## CG13284-RB (MIP22165p), Drosophila melanogaster

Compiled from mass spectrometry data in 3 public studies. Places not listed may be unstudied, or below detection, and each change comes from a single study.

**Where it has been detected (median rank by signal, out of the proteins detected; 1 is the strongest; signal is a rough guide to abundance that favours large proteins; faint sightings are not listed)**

* head — #3100 of 5300 (1 study)
* prepupa — #4600 of 6900 (1 study)

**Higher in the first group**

* POLγ exonuclease-deficient mtDNA mutator vs tamas wild-type control — whole third instar Drosophila melanogaster larvae — 1.5x (n=4)